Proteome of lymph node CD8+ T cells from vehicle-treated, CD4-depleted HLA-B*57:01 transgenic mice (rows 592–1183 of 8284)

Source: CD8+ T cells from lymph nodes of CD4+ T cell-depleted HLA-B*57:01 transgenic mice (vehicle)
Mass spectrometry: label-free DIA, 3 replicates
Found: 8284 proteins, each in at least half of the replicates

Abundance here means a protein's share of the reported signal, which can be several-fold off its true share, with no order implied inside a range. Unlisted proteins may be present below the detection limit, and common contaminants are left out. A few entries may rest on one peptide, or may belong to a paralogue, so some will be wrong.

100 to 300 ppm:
Acadm, Medium-chain specific acyl-CoA dehydrogenase, mitochondrial
Acads, Short-chain specific acyl-CoA dehydrogenase, mitochondrial
Acsf2, Medium-chain acyl-CoA ligase ACSF2, mitochondrial
Acyp1, Acylphosphatase-1
Add1, Alpha-adducin
Add3, Gamma-adducin
Adsl, Adenylosuccinate lyase
Adss2, Adenylosuccinate synthetase isozyme 2
Aimp1, Aminoacyl tRNA synthase complex-interacting multifunctional protein 1
Aldh18a1, Delta-1-pyrroline-5-carboxylate synthase
Anxa2, Annexin A2
Ap1b1, AP-1 complex subunit beta-1
Apbb1ip, Amyloid beta A4 precursor protein-binding family B member 1-interacting protein
Apeh, Acylamino-acid-releasing enzyme
Api5, Apoptosis inhibitor 5
Aprt, Adenine phosphoribosyltransferase
Arcn1, Coatomer subunit delta
Arhgap25, Rho GTPase-activating protein 25
Arhgap45, Rho GTPase-activating protein 45
Arhgef6, Rho guanine nucleotide exchange factor 6
Arl8b, ADP-ribosylation factor-like protein 8B
Atxn2l, Ataxin-2-like protein
Babam1, BRISC and BRCA1-A complex member 1
Bak1, Bcl-2 homologous antagonist/killer
Bax, Apoptosis regulator BAX
Bcap31, B-cell receptor-associated protein 31
Bclaf1, Bcl-2-associated transcription factor 1
Bdh1, D-beta-hydroxybutyrate dehydrogenase, mitochondrial
Blvra, Biliverdin reductase A
Ca2, Carbonic anhydrase 2
Capns1, Calpain small subunit 1
Caprin1, Caprin-1
Ccar2, Cell cycle and apoptosis regulator protein 2
Cd3g, T-cell surface glycoprotein CD3 gamma chain
Cd47, Leukocyte surface antigen CD47
Cd5, T-cell surface glycoprotein CD5
Cdipt, CDP-diacylglycerol--inositol 3-phosphatidyltransferase
Chmp1b1, Charged multivesicular body protein 1B1
Cisd2, CDGSH iron-sulfur domain-containing protein 2
Clpp, ATP-dependent Clp protease proteolytic subunit, mitochondrial
Cmpk1, UMP-CMP kinase
Cndp2, Cytosolic non-specific dipeptidase
Copb1, Coatomer subunit beta
Copb2, Coatomer subunit beta'
Coro1b, Coronin-1B
Coro1c, Coronin-1C
Coro7, Coronin-7
Cox6b1, Cytochrome c oxidase subunit 6B1
Cox7a2, Cytochrome c oxidase subunit 7A2, mitochondrial
Cpne1, Copine-1
Cpsf6, Cleavage and polyadenylation specificity factor subunit 6
Crlf3, Cytokine receptor-like factor 3
Csk, Tyrosine-protein kinase CSK
Cstb, Cystatin-B
Ctsa, Lysosomal protective protein
Ctsb, Cathepsin B
Ctsd, Cathepsin D
Cyb5b, Cytochrome b5 type B
Cyfip2, Cytoplasmic FMR1-interacting protein 2
Dbnl, Drebrin-like protein
Ddx1, ATP-dependent RNA helicase DDX1
Ddx3x, ATP-dependent RNA helicase DDX3X
Ddx47, Probable ATP-dependent RNA helicase DDX47
Dnajc8, DnaJ homolog subfamily C member 8
Dock10, Dedicator of cytokinesis protein 10
Dync1h1, Cytoplasmic dynein 1 heavy chain 1
Echs1, Enoyl-CoA hydratase, mitochondrial
Eif2s1, Eukaryotic translation initiation factor 2 subunit 1
Eif2s2, Eukaryotic translation initiation factor 2 subunit 2
Eif2s3x, Eukaryotic translation initiation factor 2 subunit 3, X-linked
Eif3c, Eukaryotic translation initiation factor 3 subunit C
Eif3d, Eukaryotic translation initiation factor 3 subunit D
Eif3f, Eukaryotic translation initiation factor 3 subunit F
Eif3i, Eukaryotic translation initiation factor 3 subunit I
Eif3l, Eukaryotic translation initiation factor 3 subunit L
Eif4a1, Eukaryotic initiation factor 4A-I
Eif4a2, Eukaryotic initiation factor 4A-II
Eif6, Eukaryotic translation initiation factor 6
Ephx1, Epoxide hydrolase 1
Exoc5, Exocyst complex component 5
Fasn, Fatty acid synthase
Fen1, Flap endonuclease 1
Fip1l1, Pre-mRNA 3'-end-processing factor FIP1
Fkbp2, Peptidyl-prolyl cis-trans isomerase FKBP2
Fkbp4, Peptidyl-prolyl cis-trans isomerase FKBP4
Frg1, Protein FRG1
G3bp1, Ras GTPase-activating protein-binding protein 1
G6pdx, Glucose-6-phosphate 1-dehydrogenase X
Galk2, N-acetylgalactosamine kinase
Gars1, Glycine--tRNA ligase
Gart, Trifunctional purine biosynthetic protein adenosine-3
Gimap1, GTPase IMAP family member 1
Gimap9, GTPase IMAP family member 9
Glod4, Glyoxalase domain-containing protein 4
Got1, Aspartate aminotransferase, cytoplasmic
Gpd1l, Glycerol-3-phosphate dehydrogenase 1-like protein
Gpx1, Glutathione peroxidase 1
Grap2, GRB2-related adaptor protein 2
Grb2, Growth factor receptor-bound protein 2
Gsn, Gelsolin
H1-1, Histone H1.1
Hars1, Histidine--tRNA ligase, cytoplasmic
Hcls1, Hematopoietic lineage cell-specific protein
Hdac1, Histone deacetylase 1
Hm13, Signal peptide peptidase
Hmga1, High mobility group protein HMG-I/HMG-Y
Hnrnph2, Heterogeneous nuclear ribonucleoprotein H2
Hnrnpul1, Heterogeneous nuclear ribonucleoprotein U-like protein 1
Idh3g, Isocitrate dehydrogenase [NAD] subunit gamma 1, mitochondrial
Ikbkb, Inhibitor of nuclear factor kappa-B kinase subunit beta
Ilf3, Interleukin enhancer-binding factor 3
Impa1, Inositol monophosphatase 1
Ipo5, Importin-5
Ivd, Isovaleryl-CoA dehydrogenase, mitochondrial
Jpt1, Jupiter microtubule associated homolog 1
Kars1, Lysine--tRNA ligase
Kbtbd11, Kelch repeat and BTB domain-containing protein 11
Kcnab2, Voltage-gated potassium channel subunit beta-2
Kti12, Protein KTI12 homolog
Lgals9, Galectin-9
Limd2, LIM domain-containing protein 2
Lmna, Prelamin-A/C
Lmnb2, Lamin-B2
Lsm4, U6 snRNA-associated Sm-like protein LSm4
Luc7l2, Putative RNA-binding protein Luc7-like 2
Mat2b, Methionine adenosyltransferase 2 subunit beta
Matr3, Matrin-3
Mcm6, DNA replication licensing factor MCM6
Mcm7, DNA replication licensing factor MCM7
Mcpt3, Mast cell protease 3
Mcpt4, Mast cell protease 4
Mecp2, Methyl-CpG-binding protein 2
Mtap, S-methyl-5'-thioadenosine phosphorylase
Mtch2, Mitochondrial carrier homolog 2
Mtco1, Cytochrome c oxidase subunit 1
Mtdh, Protein LYRIC
Mtpn, Myotrophin
Mvp, Major vault protein
Nans, N-acetylneuraminate-9-phosphate synthase
Nars1, Asparagine--tRNA ligase, cytoplasmic
Ncbp1, Nuclear cap-binding protein subunit 1
Ndufa12, NADH dehydrogenase [ubiquinone] 1 alpha subcomplex subunit 12
Ndufa13, NADH dehydrogenase [ubiquinone] 1 alpha subcomplex subunit 13
Ndufa8, NADH dehydrogenase [ubiquinone] 1 alpha subcomplex subunit 8
Ndufb11, NADH dehydrogenase [ubiquinone] 1 beta subcomplex subunit 11, mitochondrial
Ndufb7, NADH dehydrogenase [ubiquinone] 1 beta subcomplex subunit 7
Ndufs1, NADH-ubiquinone oxidoreductase 75 kDa subunit, mitochondrial
Ndufs2, NADH dehydrogenase [ubiquinone] iron-sulfur protein 2, mitochondrial
Ndufs4, NADH dehydrogenase [ubiquinone] iron-sulfur protein 4, mitochondrial
Ndufs5, NADH dehydrogenase [ubiquinone] iron-sulfur protein 5
Nmt1, Glycylpeptide N-tetradecanoyltransferase 1
Nsun2, RNA cytosine C(5)-methyltransferase NSUN2
Numa1, Nuclear mitotic apparatus protein 1
Ola1, Obg-like ATPase 1
Otub1, Ubiquitin thioesterase OTUB1
Oxct1, Succinyl-CoA:3-ketoacid coenzyme A transferase 1, mitochondrial
Pabpn1, Polyadenylate-binding protein 2
Pafah1b1, Platelet-activating factor acetylhydrolase IB subunit beta
Parp1, Poly [ADP-ribose] polymerase 1
Parp3, Protein mono-ADP-ribosyltransferase PARP3
Pcna, Proliferating cell nuclear antigen
Pdap1, 28 kDa heat- and acid-stable phosphoprotein
Pdcd10, Programmed cell death protein 10
Pdcd6ip, Programmed cell death 6-interacting protein
Pdia6, Protein disulfide-isomerase A6
Pdlim1, PDZ and LIM domain protein 1
Pfdn2, Prefoldin subunit 2
Pgrmc1, Membrane-associated progesterone receptor component 1
Pik3cd, Phosphatidylinositol 4,5-bisphosphate 3-kinase catalytic subunit delta isoform
Pitpna, Phosphatidylinositol transfer protein alpha isoform
Plec, Plectin
Pls3, Plastin-3
Pml, Protein PML
Pmm2, Phosphomannomutase 2
Ppa2, Inorganic pyrophosphatase 2, mitochondrial
Ppid, Peptidyl-prolyl cis-trans isomerase D
Ppm1g, Protein phosphatase 1G
Ppp1r7, Protein phosphatase 1 regulatory subunit 7
Ppp2cb, Serine/threonine-protein phosphatase 2A catalytic subunit beta isoform
Ppp3ca, Protein phosphatase 3 catalytic subunit alpha
Ppp4c, Serine/threonine-protein phosphatase 4 catalytic subunit
Preb, Guanine nucleotide-exchange factor SEC12
Prep, Prolyl endopeptidase
Prmt1, Protein arginine N-methyltransferase 1
Psip1, PC4 and SFRS1-interacting protein
Psmc5, 26S proteasome regulatory subunit 8
Psmd1, 26S proteasome non-ATPase regulatory subunit 1
Psmd11, 26S proteasome non-ATPase regulatory subunit 11
Psmd13, 26S proteasome non-ATPase regulatory subunit 13
Psmd14, 26S proteasome non-ATPase regulatory subunit 14
Psmd2, 26S proteasome non-ATPase regulatory subunit 2
Psmd3, 26S proteasome non-ATPase regulatory subunit 3
Psmd5, 26S proteasome non-ATPase regulatory subunit 5
Pspc1, Paraspeckle component 1
Ptpn1, Tyrosine-protein phosphatase non-receptor type 1
Pycr2, Pyrroline-5-carboxylate reductase 2
Pygb, Glycogen phosphorylase, brain form
Pym1, Partner of Y14 and mago
Q6PIU9, Uncharacterized protein FLJ45252 homolog
Rab2b, Ras-related protein Rab-2B
Rab6a, Ras-related protein Rab-6A
Rab8b, Ras-related protein Rab-8B
Rangap1, Ran GTPase-activating protein 1
Rasal3, RAS protein activator like-3
Rbm10, RNA-binding protein 10
Rbm14, RNA-binding protein 14
Rhog, Rho-related GTP-binding protein RhoG
Rnh1, Ribonuclease inhibitor
Rpa1, Replication protein A 70 kDa DNA-binding subunit
Rpa2, Replication protein A 32 kDa subunit
Rpl26, Large ribosomal subunit protein uL24
Rpn1, Dolichyl-diphosphooligosaccharide--protein glycosyltransferase subunit 1
Rprd1b, Regulation of nuclear pre-mRNA domain-containing protein 1B
Rps11, Small ribosomal subunit protein uS17
Rps17, Small ribosomal subunit protein eS17
Rtn3, Reticulon-3
Ruvbl1, RuvB-like 1
S100a10, Protein S100-A10
Sarnp, SAP domain-containing ribonucleoprotein
Sart3, Spliceosome associated factor 3, U4/U6 recycling protein
Scaf8, SR-related and CTD-associated factor 8
Scp2, Sterol carrier protein 2
Sdhb, Succinate dehydrogenase [ubiquinone] iron-sulfur subunit, mitochondrial
Sdhd, Succinate dehydrogenase [ubiquinone] cytochrome b small subunit, mitochondrial
Sec13, Protein SEC13 homolog
Sephs1, Selenide, water dikinase 1
Sf3a1, Splicing factor 3A subunit 1
Sf3b4, Splicing factor 3B subunit 4
Sf3b5, Splicing factor 3B subunit 5
Skp1, S-phase kinase-associated protein 1
Slc25a4, ADP/ATP translocase 1
Smarcc2, SWI/SNF complex subunit SMARCC2
Smc1a, Structural maintenance of chromosomes protein 1A
Smu1, WD40 repeat-containing protein SMU1
Snx3, Sorting nexin-3
Spr, Sepiapterin reductase
Srp9, Signal recognition particle 9 kDa protein
Srrm2, Serine/arginine repetitive matrix protein 2
Srrt, Serrate RNA effector molecule homolog
Ssr1, Translocon-associated protein subunit alpha
Stat3, Signal transducer and activator of transcription 3
Sting1, Stimulator of interferon genes protein
Stk24, Serine/threonine-protein kinase 24
Stmn1, Stathmin
Strn, Striatin
Sucla2, Succinate--CoA ligase [ADP-forming] subunit beta, mitochondrial
Tapbp, Tapasin
Tcf7, Transcription factor 7
Tfam, Transcription factor A, mitochondrial
Them6, Protein THEM6
Themis, Protein THEMIS
Timm9, Mitochondrial import inner membrane translocase subunit Tim9
Tm9sf3, Transmembrane 9 superfamily member 3
Tmed5, Transmembrane emp24 domain-containing protein 5
Tmod3, Tropomodulin-3
Tmx3, Protein disulfide-isomerase TMX3
Tnpo1, Transportin-1
Top1, DNA topoisomerase 1
Tpm4, Tropomyosin alpha-4 chain
Tpr, Nucleoprotein TPR
Tpt1, Translationally-controlled tumor protein
Trap1, Heat shock protein 75 kDa, mitochondrial
Ttr, Transthyretin
Txnl1, Thioredoxin-like protein 1
Uba2, SUMO-activating enzyme subunit 2
Ube2m, NEDD8-conjugating enzyme Ubc12
Ubxn2b, UBX domain-containing protein 2B
Ufm1, Ubiquitin-fold modifier 1
Uggt1, UDP-glucose:glycoprotein glucosyltransferase 1
Usp39, Ubiquitin carboxyl-terminal hydrolase 39
Vav1, Proto-oncogene vav
Vdac1, Non-selective voltage-gated ion channel VDAC1
Vrk1, Serine/threonine-protein kinase VRK1
Xpo1, Exportin-1
Ybx1, Y-box-binding protein 1
Zc3hav1, Zinc finger CCCH-type antiviral protein 1
Znf706, Zinc finger protein 706
Zyg11b, Protein zyg-11 homolog B

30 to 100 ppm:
Aak1, AP2-associated protein kinase 1
Aars1, Alanine--tRNA ligase, cytoplasmic
Abcf1, ATP-binding cassette sub-family F member 1
Abcf2, ATP-binding cassette sub-family F member 2
Ablim1, Actin-binding LIM protein 1
Acaa1a, 3-ketoacyl-CoA thiolase A, peroxisomal
Acad9, Complex I assembly factor ACAD9, mitochondrial
Acadvl, Very long-chain specific acyl-CoA dehydrogenase, mitochondrial
Acly, ATP-citrate synthase
Acot2, Acyl-coenzyme A thioesterase 2, mitochondrial
Acrbp, Acrosin-binding protein
Adgre5, Adhesion G protein-coupled receptor E5
Adi1, Acireductone dioxygenase
Adpgk, ADP-dependent glucokinase
Adprh, ADP-ribosylhydrolase ARH1
Agk, Acylglycerol kinase, mitochondrial
Ahcyl2, Putative adenosylhomocysteinase 3
Aifm1, Apoptosis-inducing factor 1, mitochondrial
Ak3, GTP:AMP phosphotransferase AK3, mitochondrial
Akr1a1, Aldo-keto reductase family 1 member A1
Aldh4a1, Delta-1-pyrroline-5-carboxylate dehydrogenase, mitochondrial
Alg5, Dolichyl-phosphate beta-glucosyltransferase
Ankrd44, Serine/threonine-protein phosphatase 6 regulatory ankyrin repeat subunit B
Anxa7, Annexin A7
Apmap, Adipocyte plasma membrane-associated protein
Apool, MICOS complex subunit Mic27
Arglu1, Arginine and glutamate-rich protein 1
Arhgap15, Rho GTPase-activating protein 15
Arid1a, AT-rich interactive domain-containing protein 1A
Arid1b, AT-rich interactive domain-containing protein 1B
Armc10, Armadillo repeat-containing protein 10
Arrb2, Beta-arrestin-2
Ass1, Argininosuccinate synthase
Bola2, BolA-like protein 2
Brix1, Ribosome biogenesis protein BRX1 homolog
Bzw2, eIF5-mimic protein 1
Cad, Multifunctional protein CAD
Capn1, Calpain-1 catalytic subunit
Cast, Calpastatin
Cat, Catalase
Cbfb, Core-binding factor subunit beta
Cbx5, Chromobox protein homolog 5
Ccar1, Cell division cycle and apoptosis regulator protein 1
Ccr7, C-C chemokine receptor type 7
Cd247, T-cell surface glycoprotein CD3 zeta chain
Cd74, H-2 class II histocompatibility antigen gamma chain
Cdc37, Hsp90 co-chaperone Cdc37
Cdk5rap3, CDK5 regulatory subunit-associated protein 3
Cds2, Phosphatidate cytidylyltransferase 2
Cggbp1, CGG triplet repeat-binding protein 1
Chtop, Chromatin target of PRMT1 protein
Clint1, Clathrin interactor 1
Clta, Clathrin light chain A
Cma1, Chymase
Cnp, 2',3'-cyclic-nucleotide 3'-phosphodiesterase
Cog2, Conserved oligomeric Golgi complex subunit 2
Colgalt1, Procollagen galactosyltransferase 1
Copa, Coatomer subunit alpha
Copg1, Coatomer subunit gamma-1
Copz1, Coatomer subunit zeta-1
Cpox, Oxygen-dependent coproporphyrinogen-III oxidase, mitochondrial
Crkl, Crk-like protein
Cse1l, Exportin-2
Csnk2a1, Casein kinase II subunit alpha
Ctss, Cathepsin S
Ctsz, Cathepsin Z
Dapl1, Death-associated protein-like 1
Ddb1, DNA damage-binding protein 1
Ddt, D-dopachrome decarboxylase
Ddx18, ATP-dependent RNA helicase DDX18
Ddx39a, ATP-dependent RNA helicase DDX39A
Ddx46, Probable ATP-dependent RNA helicase DDX46
Dffa, DNA fragmentation factor subunit alpha
Dgka, Diacylglycerol kinase alpha
Diaph1, Protein diaphanous homolog 1
Dnajb1, DnaJ homolog subfamily B member 1
Dnajc3, DnaJ homolog subfamily C member 3
Dnpep, Aspartyl aminopeptidase
Dpm1, Dolichol-phosphate mannosyltransferase subunit 1
Dpp3, Dipeptidyl peptidase 3
Dpp4, Dipeptidyl peptidase 4
Ebna1bp2, Probable rRNA-processing protein EBP2
Edf1, Endothelial differentiation-related factor 1
Eif3h, Eukaryotic translation initiation factor 3 subunit H
Eif3k, Eukaryotic translation initiation factor 3 subunit K
Eif4e, Eukaryotic translation initiation factor 4E
Eif4h, Eukaryotic translation initiation factor 4H
Eif5, Eukaryotic translation initiation factor 5
Eif5b, Eukaryotic translation initiation factor 5B
Eloc, Elongin-C
Emd, Emerin
Eml4, Echinoderm microtubule-associated protein-like 4
Epsti1, Epithelial-stromal interaction protein 1
Ermp1, Endoplasmic reticulum metallopeptidase 1
Etf1, Eukaryotic peptide chain release factor subunit 1
Etfdh, Electron transfer flavoprotein-ubiquinone oxidoreductase, mitochondrial
Exoc2, Exocyst complex component 2
Exosc6, Exosome complex component MTR3
Exosc7, Exosome complex exonuclease RRP42
Exosc8, Exosome complex component RRP43
Fabp5, Fatty acid-binding protein 5
Farsa, Phenylalanine--tRNA ligase alpha subunit
Farsb, Phenylalanine--tRNA ligase beta subunit
Fdxr, NADPH:adrenodoxin oxidoreductase, mitochondrial
Fxyd5, FXYD domain-containing ion transport regulator 5
Fyb1, FYN-binding protein 1
Galk1, Galactokinase
Git2, ARF GTPase-activating protein GIT2
Glo1, Lactoylglutathione lyase
Gls, Glutaminase kidney isoform, mitochondrial
Gltp, Glycolipid transfer protein
Glyr1, Cytokine-like nuclear factor N-PAC
Gmppb, Mannose-1-phosphate guanylyltransferase catalytic subunit beta
Gnb1, Guanine nucleotide-binding protein G(I)/G(S)/G(T) subunit beta-1
Gng2, Guanine nucleotide-binding protein G(I)/G(S)/G(O) subunit gamma-2
Gnpda1, Glucosamine-6-phosphate deaminase 1
Gpx4, Phospholipid hydroperoxide glutathione peroxidase GPX4
Grk2, Beta-adrenergic receptor kinase 1
Gspt1, Eukaryotic peptide chain release factor GTP-binding subunit ERF3A
Gtf2i, General transcription factor II-I
Hdlbp, Vigilin
Hexb, Beta-hexosaminidase subunit beta
Hmgcl, Hydroxymethylglutaryl-CoA lyase, mitochondrial
Hmgn5, High mobility group nucleosome-binding domain-containing protein 5
Hnrnpdl, Heterogeneous nuclear ribonucleoprotein D-like
Hnrnpll, Heterogeneous nuclear ribonucleoprotein L-like
Hsd17b10, 3-hydroxyacyl-CoA dehydrogenase type-2
Hsd17b4, Peroxisomal multifunctional enzyme type 2
Hsph1, Heat shock protein 105 kDa
Hyou1, Hypoxia up-regulated protein 1
Idh2, Isocitrate dehydrogenase [NADP], mitochondrial
Igtp, Immunity-related GTPase family M protein 3
Ikzf3, Zinc finger protein Aiolos
Ilf2, Interleukin enhancer-binding factor 2
Imp4, U3 small nucleolar ribonucleoprotein protein IMP4
Impdh2, Inosine-5'-monophosphate dehydrogenase 2
Inpp1, Inositol polyphosphate 1-phosphatase
Inpp5d, Phosphatidylinositol 3,4,5-trisphosphate 5-phosphatase 1
Itgb7, Integrin beta-7
Itpa, Inosine triphosphate pyrophosphatase
Itpr3, Inositol 1,4,5-trisphosphate-gated calcium channel ITPR3
Kri1, Protein KRI1 homolog
Krt18, Keratin, type I cytoskeletal 18
Lap3, Cytosol aminopeptidase
Lat, Linker for activation of T-cells family member 1
Letm1, Mitochondrial proton/calcium exchanger protein
Lman2, Vesicular integral-membrane protein VIP36
Lnpep, Leucyl-cystinyl aminopeptidase
Lonp1, Lon protease homolog, mitochondrial
Lpcat3, Lysophospholipid acyltransferase 5
Lrpprc, Leucine-rich PPR motif-containing protein, mitochondrial
Lrrc47, Leucine-rich repeat-containing protein 47
Lrrfip1, Leucine-rich repeat flightless-interacting protein 1
Lsm2, U6 snRNA-associated Sm-like protein LSm2
Lypla2, Acyl-protein thioesterase 2
M6pr, Cation-dependent mannose-6-phosphate receptor
Manf, Mesencephalic astrocyte-derived neurotrophic factor
Mapk14, Mitogen-activated protein kinase 14
Mapk3, Mitogen-activated protein kinase 3
Mcm2, DNA replication licensing factor MCM2
Mcm3, DNA replication licensing factor MCM3
Mcm4, DNA replication licensing factor MCM4
Mdp1, Magnesium-dependent phosphatase 1
Mical1, [F-actin]-monooxygenase MICAL1
Mien1, Migration and invasion enhancer 1
Mogs, Mannosyl-oligosaccharide glucosidase
Mtarc2, Mitochondrial amidoxime reducing component 2
Mtrex, Exosome RNA helicase MTR4
Naa15, N-alpha-acetyltransferase 15, NatA auxiliary subunit
Napa, Alpha-soluble NSF attachment protein
Ncbp2, Nuclear cap-binding protein subunit 2
Ncoa5, Nuclear receptor coactivator 5
Ncor2, Nuclear receptor corepressor 2
Ndufa2, NADH dehydrogenase [ubiquinone] 1 alpha subcomplex subunit 2
Ndufa7, NADH dehydrogenase [ubiquinone] 1 alpha subcomplex subunit 7
Ndufa9, NADH dehydrogenase [ubiquinone] 1 alpha subcomplex subunit 9, mitochondrial
Ndufb6, NADH dehydrogenase [ubiquinone] 1 beta subcomplex subunit 6
Ndufb8, NADH dehydrogenase [ubiquinone] 1 beta subcomplex subunit 8, mitochondrial
Ndufv1, NADH dehydrogenase [ubiquinone] flavoprotein 1, mitochondrial
Nenf, Neudesin
Nfkb1, Nuclear factor NF-kappa-B p105 subunit
Nipsnap1, Protein NipSnap homolog 1
Nipsnap3b, Protein NipSnap homolog 3B
Nol6, Nucleolar protein 6
Nrm, Nurim
Nsf, Vesicle-fusing ATPase
Nudc, Nuclear migration protein nudC
Nudt16l1, Tudor-interacting repair regulator protein
Nup98, Nuclear pore complex protein Nup98-Nup96
Nutf2, Nuclear transport factor 2
Ociad1, OCIA domain-containing protein 1
Ostc, Oligosaccharyltransferase complex subunit OSTC
Ostf1, Osteoclast-stimulating factor 1
Oxsr1, Serine/threonine-protein kinase OSR1
Pacs1, Phosphofurin acidic cluster sorting protein 1
Paf1, RNA polymerase II-associated factor 1 homolog
Pcbp2, Poly(rC)-binding protein 2
Pdcd11, Protein RRP5 homolog
Pdcd5, Programmed cell death protein 5
Pdcd6, Programmed cell death protein 6
Pds5a, Sister chromatid cohesion protein PDS5 homolog A
Pds5b, Sister chromatid cohesion protein PDS5 homolog B
Pdxk, Pyridoxal kinase
Pfas, Phosphoribosylformylglycinamidine synthase
Pfdn1, Prefoldin subunit 1
Pgm1, Phosphoglucomutase-1
Phf5a, PHD finger-like domain-containing protein 5A
Pin4, Peptidyl-prolyl cis-trans isomerase NIMA-interacting 4
Plpbp, Pyridoxal phosphate homeostasis protein
Pnkp, Bifunctional polynucleotide phosphatase/kinase
Pnn, Pinin
Polb, DNA polymerase beta
Polr2a, DNA-directed RNA polymerase II subunit RPB1
Ppif, Peptidyl-prolyl cis-trans isomerase F, mitochondrial
Ppil1, Peptidyl-prolyl cis-trans isomerase-like 1
Ppp1cb, Serine/threonine-protein phosphatase PP1-beta catalytic subunit
Ppp1r12a, Protein phosphatase 1 regulatory subunit 12A
Ppp6c, Serine/threonine-protein phosphatase 6 catalytic subunit
Pqbp1, Polyglutamine-binding protein 1
Prkaa1, 5'-AMP-activated protein kinase catalytic subunit alpha-1
Prmt5, Protein arginine N-methyltransferase 5
Prpf3, U4/U6 small nuclear ribonucleoprotein Prp3
Prpf6, Pre-mRNA-processing factor 6
Psmc6, 26S proteasome regulatory subunit 10B
Psmd12, 26S proteasome non-ATPase regulatory subunit 12
Psmd6, 26S proteasome non-ATPase regulatory subunit 6
Ptpn18, Tyrosine-protein phosphatase non-receptor type 18
Q8WUR0, Protein C19orf12 homolog
Q9D937, Uncharacterized protein C11orf98 homolog
Qars1, Glutamine--tRNA ligase
Qdpr, Dihydropteridine reductase
Rab10, Ras-related protein Rab-10
Rab18, Ras-related protein Rab-18
Rab21, Ras-related protein Rab-21
Rab4b, Ras-related protein Rab-4B
Rabggta, Geranylgeranyl transferase type-2 subunit alpha
Ranbp2, E3 SUMO-protein ligase RanBP2
Ranbp3, Ran-binding protein 3
Rars1, Arginine--tRNA ligase, cytoplasmic
Rasgrp2, RAS guanyl-releasing protein 2
Rassf2, Ras association domain-containing protein 2
Raver1, Ribonucleoprotein PTB-binding 1
Rbm17, Splicing factor 45
Rbm25, RNA-binding protein 25
Rdx, Radixin
Rigi, Antiviral innate immune response receptor RIG-I
Rnf114, E3 ubiquitin-protein ligase RNF114
Rnf213, E3 ubiquitin-protein ligase RNF213
Rnmt, mRNA cap guanine-N(7) methyltransferase
Rpf1, Ribosome production factor 1
Rpl10, Large ribosomal subunit protein uL16
Rpl23a, Large ribosomal subunit protein uL23
Rpn2, Dolichyl-diphosphooligosaccharide--protein glycosyltransferase subunit 2
Rps6ka3, Ribosomal protein S6 kinase alpha-3
Rras2, Ras-related protein R-Ras2
Sash3, SAM and SH3 domain-containing protein 3
Sec22b, Vesicle-trafficking protein SEC22b
Sec23b, Protein transport protein Sec23B
Sec61g, Protein transport protein Sec61 subunit gamma
Selenot, Thioredoxin reductase-like selenoprotein T
Sfxn1, Sideroflexin-1
Sh3bgrl, Adapter Sh3bgrl
Sh3bp1, SH3 domain-binding protein 1
Skic3, Superkiller complex protein 3
Slc25a20, Mitochondrial carnitine/acylcarnitine carrier protein
Slc44a2, Choline transporter-like protein 2
Slfn1, Schlafen family member 1
Smarca4, SWI/SNF-related matrix-associated actin-dependent regulator of chromatin subfamily A member 4
Smarca5, SWI/SNF-related matrix-associated actin-dependent regulator of chromatin subfamily A member 5
Smc3, Structural maintenance of chromosomes protein 3
Smchd1, Structural maintenance of chromosomes flexible hinge domain-containing protein 1
Sms, Spermine synthase
Snrpb2, U2 small nuclear ribonucleoprotein B''
Snw1, SNW domain-containing protein 1
Sod2, Superoxide dismutase [Mn], mitochondrial
Spcs2, Signal peptidase complex subunit 2
Srp54, Signal recognition particle subunit SRP54
Srsf10, Serine/arginine-rich splicing factor 10
Srsf6, Serine/arginine-rich splicing factor 6
Ssbp1, Single-stranded DNA-binding protein, mitochondrial
Ssr4, Translocon-associated protein subunit delta
Stag2, Cohesin subunit SA-2
Stk10, Serine/threonine-protein kinase 10
Stk17b, Serine/threonine-protein kinase 17B
Stk26, Serine/threonine-protein kinase 26
Stt3a, Dolichyl-diphosphooligosaccharide--protein glycosyltransferase subunit STT3A
Suclg2, Succinate--CoA ligase [GDP-forming] subunit beta, mitochondrial
Sugt1, Protein SGT1 homolog
Taf9, Transcription initiation factor TFIID subunit 9
Tcof1, Treacle protein
Tecr, Very-long-chain enoyl-CoA reductase
Tes, Testin
Thrap3, Thyroid hormone receptor-associated protein 3
Tmco1, Calcium load-activated calcium channel
Tmem11, Transmembrane protein 11, mitochondrial
Tnfaip8l2, Tumor necrosis factor alpha-induced protein 8-like protein 2
Tor1aip1, Torsin-1A-interacting protein 1
Tpd52l2, Tumor protein D54
Tpp2, Tripeptidyl-peptidase 2
Tra2a, Transformer-2 protein homolog alpha
Ttc38, Tetratricopeptide repeat protein 38
Ttll12, Tubulin--tyrosine ligase-like protein 12
Tubgcp3, Gamma-tubulin complex component 3
Txndc12, Thioredoxin domain-containing protein 12
Txnrd1, Thioredoxin reductase 1, cytoplasmic
Usp7, Ubiquitin carboxyl-terminal hydrolase 7
Vps35, Vacuolar protein sorting-associated protein 35
Wars1, Tryptophan--tRNA ligase, cytoplasmic
Wdr12, Ribosome biogenesis protein WDR12
Xrcc5, X-ray repair cross-complementing protein 5
Yars1, Tyrosine--tRNA ligase, cytoplasmic
Zap70, Tyrosine-protein kinase ZAP-70
Zbp1, Z-DNA-binding protein 1
Zc3h18, Zinc finger CCCH domain-containing protein 18